**LOC100363782 – RCG48149, isoform CRA_b, Rattus norvegicus**

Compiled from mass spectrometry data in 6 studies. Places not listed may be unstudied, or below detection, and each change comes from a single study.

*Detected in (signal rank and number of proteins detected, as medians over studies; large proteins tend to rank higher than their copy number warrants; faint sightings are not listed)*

- Sertoli cells: rank 460 of 4400 (1 study)
- spermatids: rank 580 of 4200 (1 study)
- spermatocytes: rank 640 of 4300 (1 study)
- R28 cells: rank 910 of 4200 (1 study)
- thymus: rank 880 of 3800 (1 study)

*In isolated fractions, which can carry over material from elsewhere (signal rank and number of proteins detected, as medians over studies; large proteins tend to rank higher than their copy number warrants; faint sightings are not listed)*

- L6 myoblasts, membranes: rank 210 of 6200 (1 study)
- right ventricle, mitochondria: rank 270 of 2500 (1 study)

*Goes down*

- 7-day myotubes vs undifferentiated myoblasts, in membrane-enriched fraction of rat L6 myoblast cell line differentiated into myotubes: 1.5× (n=3)

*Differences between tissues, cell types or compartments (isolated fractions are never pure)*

- synaptic vesicle fraction vs synaptosome fraction, in Rattus norvegicus brain: 6.9× higher (n=3)